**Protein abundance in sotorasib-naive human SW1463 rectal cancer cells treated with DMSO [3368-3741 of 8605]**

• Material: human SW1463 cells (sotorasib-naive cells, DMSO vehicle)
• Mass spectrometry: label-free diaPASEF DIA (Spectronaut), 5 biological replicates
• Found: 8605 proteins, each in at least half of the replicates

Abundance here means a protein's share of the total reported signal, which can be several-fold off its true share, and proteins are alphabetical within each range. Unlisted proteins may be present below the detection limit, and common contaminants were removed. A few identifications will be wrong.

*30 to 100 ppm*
gene_name	protein_name
003	
A0A087WZ62	Mannosyltransferase
ABR	Active breakpoint cluster region-related protein
ACAD11	Acyl-CoA dehydrogenase family member 11
ACOX2	Peroxisomal acyl-coenzyme A oxidase 2
ACY3	N-acyl-aromatic-L-amino acid amidohydrolase (carboxylate-forming)
ADIRF	Adipogenesis regulatory factor
AK5	Adenylate kinase isoenzyme 5
AKT1S1	Proline-rich AKT1 substrate 1
ANAPC5	Anaphase-promoting complex subunit 5
ANKFY1	Rabankyrin-5
ANKRD22	Ankyrin repeat domain-containing protein 22
ANKS1A	Ankyrin repeat and SAM domain-containing protein 1A
ANKZF1	tRNA endonuclease ANKZF1
ANO6	Anoctamin-6
APIP	Methylthioribulose-1-phosphate dehydratase
ARAF	Serine/threonine-protein kinase A-Raf
ARFGAP3	ADP-ribosylation factor GTPase-activating protein 3
ARHGAP12	Rho GTPase-activating protein 12
ARHGEF18	Rho guanine nucleotide exchange factor 18
ARHGEF40	Rho guanine nucleotide exchange factor 40
ARMC8	Armadillo repeat-containing protein 8
ARRDC1	Arrestin domain-containing protein 1
ASF1B	Histone chaperone ASF1B
ASH2L	Set1/Ash2 histone methyltransferase complex subunit ASH2
ATG9A	Autophagy-related protein 9A
ATP2C1	Calcium-transporting ATPase type 2C member 1
BAZ1B	Tyrosine-protein kinase BAZ1B
BCAS2	Pre-mRNA-splicing factor SPF27
BCKDHB	2-oxoisovalerate dehydrogenase subunit beta, mitochondrial
BLOC1S2	Biogenesis of lysosome-related organelles complex 1 subunit 2
BRCC3	Lys-63-specific deubiquitinase BRCC36
BRD4	Bromodomain-containing protein 4
BTAF1	TATA-binding protein-associated factor 172
BTF3L4	Transcription factor BTF3 homolog 4
C11orf68	UPF0696 protein C11orf68
C15orf40	UPF0235 protein C15orf40
C17orf75	Protein Njmu-R1
C1orf122	Uncharacterized protein C1orf122
CA9	Carbonic anhydrase 9
CAAP1	Caspase activity and apoptosis inhibitor 1
CAMSAP3	Calmodulin-regulated spectrin-associated protein 3
CARD19	Caspase recruitment domain-containing protein 19
CCNH	Cyclin-H
CDC16	Cell division cycle protein 16 homolog
CDC27	Cell division cycle protein 27 homolog
CDC40	Pre-mRNA-processing factor 17
CDH3	Cadherin-3
CDK18	Cyclin-dependent kinase 18
CDKN2AIP	CDKN2A-interacting protein
CDX1	Homeobox protein CDX-1
CERS6	Ceramide synthase 6
CETN2	Centrin-2
CGNL1	Cingulin-like protein 1
CHAF1B	Chromatin assembly factor 1 subunit B
CHD1	Chromodomain-helicase-DNA-binding protein 1
CHMP1A	Charged multivesicular body protein 1a
CHTF18	Chromosome transmission fidelity factor 18
CIAO1	Probable cytosolic iron-sulfur protein assembly protein CIAO1
CISD1	CDGSH iron-sulfur domain-containing protein 1
CKB	Creatine kinase B-type
CLASP2	Cytoplasmic linker associated protein 2
CLDND1	Claudin domain containing 1
CMTM6	CKLF-like MARVEL transmembrane domain-containing protein 6
CNOT11	CCR4-NOT transcription complex subunit 11
CNOT2	CCR4-NOT transcription complex subunit 2
COMMD10	COMM domain-containing protein 10
COMTD1	Catechol O-methyltransferase domain-containing protein 1
CORO2A	Coronin-2A
CPS1	Carbamoyl-phosphate synthase [ammonia], mitochondrial
CROCC	Rootletin
CRYBG3	Very large A-kinase anchor protein
CST3	Cystatin-C
CTU2	Cytoplasmic tRNA 2-thiolation protein 2
CWC22	Pre-mRNA-splicing factor CWC22 homolog
CWC27	Spliceosome-associated protein CWC27 homolog
DCAF7	DDB1- and CUL4-associated factor 7
DCAF8	DDB1- and CUL4-associated factor 8
DHX33	ATP-dependent RNA helicase DHX33
DLGAP4	Disks large-associated protein 4
DNAJC30	DnaJ homolog subfamily C member 30, mitochondrial
DNASE2	Deoxyribonuclease-2-alpha
DOCK6	Dedicator of cytokinesis protein 6
DOCK9	Dedicator of cytokinesis protein 9
DPH1	2-(3-amino-3-carboxypropyl)histidine synthase subunit 1
DPH2	2-(3-amino-3-carboxypropyl)histidine synthase subunit 2
DTX3L	E3 ubiquitin-protein ligase DTX3L
DUT	Deoxyuridine 5'-triphosphate nucleotidohydrolase, mitochondrial
EEFSEC	Selenocysteine-specific elongation factor
EFL1	Elongation factor-like GTPase 1
EIF2B2	Translation initiation factor eIF2B subunit beta
EIF4E2	Eukaryotic translation initiation factor 4E type 2
EIF4G3	Eukaryotic translation initiation factor 4 gamma 3
ELMO3	Engulfment and cell motility protein 3
ELMOD2	ELMO domain-containing protein 2
ELOVL1	Very long chain fatty acid elongase 1
ELP2	Elongator complex protein 2
ELP5	Elongator complex protein 5
ENDOG	Endonuclease G, mitochondrial
EPS15	Epidermal growth factor receptor substrate 15
ERBB2	Receptor tyrosine-protein kinase erbB-2
ERC1	ELKS/Rab6-interacting/CAST family member 1
ETFDH	Electron transfer flavoprotein-ubiquinone oxidoreductase, mitochondrial
EXOSC1	Exosome complex component CSL4
FAM114A2	Protein FAM114A2
FBXL18	F-box/LRR-repeat protein 18
FBXL6	F-box/LRR-repeat protein 6
FBXO22	F-box only protein 22
FCHO2	F-BAR domain only protein 2
FCSK	L-fucose kinase
FDX1	Adrenodoxin, mitochondrial
FKBP10	Peptidyl-prolyl cis-trans isomerase FKBP10
FLYWCH2	FLYWCH family member 2
FOXK2	Forkhead box protein K2
FTL	Ferritin light chain
FTO	Alpha-ketoglutarate-dependent dioxygenase FTO
GAS6	Growth arrest-specific protein 6
GCAT	2-amino-3-ketobutyrate coenzyme A ligase, mitochondrial
GCSH	Glycine cleavage system H protein, mitochondrial
GDAP1	Ganglioside-induced differentiation-associated protein 1
GDPD1	Lysophospholipase D GDPD1
GIGYF2	GRB10-interacting GYF protein 2
GK5	Glycerol kinase 5
GLB1L2	Beta-galactosidase-1-like protein 2
GLRX5	Glutaredoxin-related protein 5, mitochondrial
GOLIM4	Golgi integral membrane protein 4
GOLT1B	Vesicle transport protein GOT1B
GRB7	Growth factor receptor-bound protein 7
GRIPAP1	GRIP1-associated protein 1
GRTP1	Growth hormone-regulated TBC protein 1
GTF2B	Transcription initiation factor IIB
GTF3C3	General transcription factor 3C polypeptide 3
HAGH	Hydroxyacylglutathione hydrolase, mitochondrial
HEATR3	HEAT repeat-containing protein 3
HECTD1	E3 ubiquitin-protein ligase
HECTD3	E3 ubiquitin-protein ligase HECTD3
HKDC1	Hexokinase HKDC1
HLA-E	HLA class I histocompatibility antigen, alpha chain E
HPS6	BLOC-2 complex member HPS6
HS1BP3	HCLS1-binding protein 3
HS2ST1	Heparan sulfate 2-O-sulfotransferase 1
HSP90AB3P	Putative heat shock protein HSP 90-beta-3
HYPK	Huntingtin-interacting protein K
IFI30	Gamma-interferon-inducible lysosomal thiol reductase
IL18	Interleukin-18
ILKAP	Integrin-linked kinase-associated serine/threonine phosphatase 2C
IMPA2	Inositol monophosphatase 2
INTS10	Integrator complex subunit 10
INTS4	Integrator complex subunit 4
INTS5	Integrator complex subunit 5
INTS9	Integrator complex subunit 9
IRF2BP1	Interferon regulatory factor 2-binding protein 1
IRF3	Interferon regulatory factor 3
IRS2	Insulin receptor substrate 2
ITPR1	Inositol 1,4,5-trisphosphate-gated calcium channel ITPR1
KEAP1	Kelch-like ECH-associated protein 1
KIFBP	KIF-binding protein
KLC4	Kinesin light chain 4
LCMT1	Leucine carboxyl methyltransferase 1
LDAH	Lipid droplet-associated hydrolase
LDLR	Low-density lipoprotein receptor
LEMD3	Inner nuclear membrane protein Man1
LGALSL	Galectin-related protein
LMTK2	Serine/threonine-protein kinase LMTK2
LPCAT1	Lysophosphatidylcholine acyltransferase 1
LRRC24	Leucine-rich repeat-containing protein 24
LRSAM1	E3 ubiquitin-protein ligase LRSAM1
MAGED2	Melanoma-associated antigen D2
MAP4K4	Mitogen-activated protein kinase kinase kinase kinase 4
MAPK14	Mitogen-activated protein kinase 14
MED20	Mediator of RNA polymerase II transcription subunit 20
METTL3	N(6)-adenosine-methyltransferase catalytic subunit METTL3
MFF	Mitochondrial fission factor
MFN1	Mitofusin-1
MGAT4B	Alpha-1,3-mannosyl-glycoprotein 4-beta-N-acetylglucosaminyltransferase B
MICAL1	[F-actin]-monooxygenase MICAL1
MKRN2	E3 ubiquitin-protein ligase makorin-2
MLH1	DNA mismatch repair protein Mlh1
MLST8	Target of rapamycin complex subunit LST8
MOB2	MOB kinase activator 2
MON2	Protein MON2 homolog
MOV10	Helicase MOV-10
MRGBP	MRG/MORF4L-binding protein
MRPL30	Large ribosomal subunit protein uL30m
MRPL55	Large ribosomal subunit protein mL55
MRPS10	Small ribosomal subunit protein uS10m
MRPS25	Small ribosomal subunit protein mS25
MSI1	RNA-binding protein Musashi homolog 1
MTARC2	Mitochondrial amidoxime reducing component 2
MTERF3	Transcription termination factor 3, mitochondrial
MVB12A	Multivesicular body subunit 12A
MYH11	Myosin-11
MYH7	Myosin-7
NAPG	Gamma-soluble NSF attachment protein
NCBP3	Nuclear cap-binding protein subunit 3
NCK2	Cytoplasmic protein NCK2
NDC1	Nucleoporin NDC1
NDUFA11	NADH dehydrogenase [ubiquinone] 1 alpha subcomplex subunit 11
NDUFAB1	Acyl carrier protein, mitochondrial
NDUFB1	NADH dehydrogenase [ubiquinone] 1 beta subcomplex subunit 1
NECAP1	Adaptin ear-binding coat-associated protein 1
NEDD4L	E3 ubiquitin-protein ligase NEDD4-like
NELFA	Negative elongation factor A
NFU1	NFU1 iron-sulfur cluster scaffold homolog, mitochondrial
NGLY1	Peptide-N(4)-(N-acetyl-beta-glucosaminyl)asparagine amidase
NIPSNAP3A	Protein NipSnap homolog 3A
NLRP6	NACHT, LRR and PYD domains-containing protein 6
NMES1	Normal mucosa of esophagus-specific gene 1 protein
NMI	N-myc-interactor
NMNAT1	Nicotinamide/nicotinic acid mononucleotide adenylyltransferase 1
NOXO1	NADPH oxidase organizer 1
NPTN	Neuroplastin
NRAS	GTPase NRas
NRF1	Nuclear respiratory factor 1
NUDT14	Uridine diphosphate glucose pyrophosphatase NUDT14
NUP62	Nuclear pore glycoprotein p62
OARD1	ADP-ribose glycohydrolase OARD1
OAS3	2'-5'-oligoadenylate synthase 3
OGDHL	2-oxoglutarate dehydrogenase-like, mitochondrial
OGFR	Opioid growth factor receptor
ORC5	Origin recognition complex subunit 5
OSBPL10	Oxysterol-binding protein-related protein 10
OSBPL9	Oxysterol-binding protein-related protein 9
PAF1	RNA polymerase II-associated factor 1 homolog
PARD3	Partitioning defective 3 homolog
PARS2	Probable proline--tRNA ligase, mitochondrial
PAWR	PRKC apoptosis WT1 regulator protein
PAXBP1	PAX3- and PAX7-binding protein 1
PCIF1	mRNA (2'-O-methyladenosine-N(6)-)-methyltransferase
PDPK1	3-phosphoinositide-dependent protein kinase 1
PECR	Peroxisomal trans-2-enoyl-CoA reductase
PEX11B	Peroxisomal membrane protein 11B
PHAX	Phosphorylated adapter RNA export protein
PHIP	PH-interacting protein
PHLDA2	Pleckstrin homology-like domain family A member 2
PIGK	GPI-anchor transamidase
PIH1D1	PIH1 domain-containing protein 1
PIK3R4	Phosphoinositide 3-kinase regulatory subunit 4
PIN1	Peptidyl-prolyl cis-trans isomerase NIMA-interacting 1
PLBD1	Phospholipase B-like 1
PLRG1	Pleiotropic regulator 1
POGLUT1	Protein O-glucosyltransferase 1
POLD2	DNA polymerase delta subunit 2
POLD3	DNA polymerase delta subunit 3
POLDIP3	Polymerase delta-interacting protein 3
POLR2D	DNA-directed RNA polymerase II subunit RPB4
POLR3A	DNA-directed RNA polymerase III subunit RPC1
POTEF	POTE ankyrin domain family member F
PPIG	Peptidyl-prolyl cis-trans isomerase G
PPIL2	RING-type E3 ubiquitin-protein ligase PPIL2
PPIL4	Peptidyl-prolyl cis-trans isomerase-like 4
PPP2R1B	Serine/threonine-protein phosphatase 2A 65 kDa regulatory subunit A beta isoform
PPP4C	Serine/threonine-protein phosphatase 4 catalytic subunit
PPP6R1	Serine/threonine-protein phosphatase 6 regulatory subunit 1
PREPL	Prolyl endopeptidase-like
PRIM1	DNA primase small subunit
PRKCD	Protein kinase C delta type
PROM1	Prominin-1
PRORP	Mitochondrial ribonuclease P catalytic subunit
PRPF38A	Pre-mRNA-splicing factor 38A
PRXL2B	Prostamide/prostaglandin F synthase
PTRHD1	Putative peptidyl-tRNA hydrolase PTRHD1
RAB22A	Ras-related protein Rab-22A
RAB4B	Ras-related protein Rab-4B
RAB5IF	GEL complex subunit OPTI
RABAC1	Prenylated Rab acceptor protein 1
RABGAP1	Rab GTPase-activating protein 1
RAF1	RAF proto-oncogene serine/threonine-protein kinase
RALGAPB	Ral GTPase-activating protein subunit beta
RBM4	RNA-binding protein 4
RETREG3	Reticulophagy regulator 3
RHPN2	Rhophilin-2
RINT1	RAD50-interacting protein 1
RMDN3	Regulator of microtubule dynamics protein 3
RNF213	Ring finger protein 213
RNMT	mRNA cap guanine-N(7) methyltransferase
RPP14	Ribonuclease P protein subunit p14
RPP25L	Ribonuclease P protein subunit p25-like protein
RPP40	Ribonuclease P protein subunit p40
RPRD1A	Regulation of nuclear pre-mRNA domain-containing protein 1A
RPUSD3	Mitochondrial mRNA pseudouridine synthase RPUSD3
RRAS2	Ras-related protein R-Ras2
RRM2B	Ribonucleoside-diphosphate reductase subunit M2 B
RRP8	Ribosomal RNA-processing protein 8
S100A14	Protein S100-A14
SCAF4	SR-related and CTD-associated factor 4
SCAF8	SR-related and CTD-associated factor 8
SCAMP1	Secretory carrier-associated membrane protein 1
SCAMP2	Secretory carrier-associated membrane protein 2
SCFD2	Sec1 family domain-containing protein 2
SDF4	45 kDa calcium-binding protein
SEL1L3	Protein sel-1 homolog 3
SEPTIN10	Septin-10
SF3B4	Splicing factor 3B subunit 4
SFXN2	Sideroflexin-2
SFXN4	Sideroflexin-4
SLC39A11	Zinc transporter ZIP11
SLC43A2	Large neutral amino acids transporter small subunit 4
SLC44A1	Choline transporter-like protein 1
SLC46A3	Lysosomal proton-coupled steroid conjugate and bile acid symporter SLC46A3
SMAD2	Mothers against decapentaplegic homolog 2
SMAP2	Stromal membrane-associated protein 2
SMARCD1	SWI/SNF-related matrix-associated actin-dependent regulator of chromatin subfamily D member 1
SMARCE1	SWI/SNF-related matrix-associated actin-dependent regulator of chromatin subfamily E member 1
SMCHD1	Structural maintenance of chromosomes flexible hinge domain-containing protein 1
SNX15	Sorting nexin-15
SNX17	Sorting nexin-17
SOX9	Transcription factor SOX-9
SPON1	Spondin-1
STAM	Signal transducing adapter molecule 1
STEAP3	Metalloreductase STEAP3
STK4	Serine/threonine-protein kinase 4
STRIP1	Striatin-interacting protein 1
STRN4	Striatin-4
SULT1C2	Sulfotransferase 1C2
SYS1	Protein SYS1 homolog
TAB1	TGF-beta-activated kinase 1 and MAP3K7-binding protein 1
TBC1D24	TBC1 domain family member 24
TDRD7	Tudor domain-containing protein 7
TERF2IP	Telomeric repeat-binding factor 2-interacting protein 1
TGOLN2	Trans-Golgi network integral membrane protein 2
THADA	tRNA (32-2'-O)-methyltransferase regulator THADA
THNSL1	Threonine synthase-like 1
THOC1	THO complex subunit 1
THOC5	THO complex subunit 5
TIMM23	Mitochondrial import inner membrane translocase subunit Tim23
TMED1	Transmembrane emp24 domain-containing protein 1
TMED3	Transmembrane emp24 domain-containing protein 3
TMEM11	Transmembrane protein 11, mitochondrial
TMEM165	Putative divalent cation/proton antiporter TMEM165
TMEM201	Transmembrane protein 201
TMEM9B	Transmembrane protein 9B
TNS3	Tensin-3
TOMM20	Mitochondrial import receptor subunit TOM20 homolog
TOMM5	Mitochondrial import receptor subunit TOM5 homolog
TOPBP1	DNA topoisomerase 2-binding protein 1
TP53BP1	TP53-binding protein 1
TP53I3	Quinone oxidoreductase PIG3
TPMT	Thiopurine S-methyltransferase
TPPP	Tubulin polymerization-promoting protein
TRAPPC2L	Trafficking protein particle complex subunit 2-like protein
TRAPPC9	Trafficking protein particle complex subunit 9
TRIM5	Tripartite motif-containing protein 5
TRIM56	E3 ubiquitin-protein ligase TRIM56
TRIP11	Thyroid receptor-interacting protein 11
TRPC4AP	Short transient receptor potential channel 4-associated protein
TRPM4	Transient receptor potential cation channel subfamily M member 4
TRPT1	tRNA 2'-phosphotransferase 1
TSPAN15	Tetraspanin-15
TSPYL1	Testis-specific Y-encoded-like protein 1
TTC4	Tetratricopeptide repeat protein 4
TXLNG	Gamma-taxilin
UBA52	Ubiquitin-60S ribosomal protein L40
UBAC2	Ubiquitin-associated domain-containing protein 2
UBE2T	Ubiquitin-conjugating enzyme E2 T
UBFD1	Ubiquitin domain-containing protein UBFD1
UBR2	E3 ubiquitin-protein ligase UBR2
UBR3	E3 ubiquitin-protein ligase UBR3
UCKL1	Uridine-cytidine kinase-like 1
UFSP2	Ufm1-specific protease 2
USF1	Upstream stimulatory factor 1
UTP6	U3 small nucleolar RNA-associated protein 6 homolog
VAMP7	Vesicle-associated membrane protein 7
WBP2	WW domain-binding protein 2
WDFY1	WD repeat and FYVE domain-containing protein 1
WDR13	WD repeat-containing protein 13
WDR26	WD repeat domain 26
WDR35	WD repeat-containing protein 35
WNK1	Serine/threonine-protein kinase WNK1
XRN1	5'-3' exoribonuclease 1
YLPM1	YLP motif-containing protein 1
ZBED1	E3 SUMO-protein ligase ZBED1
ZC3H14	Zinc finger CCCH domain-containing protein 14
ZNG1A	Zinc-regulated GTPase metalloprotein activator 1A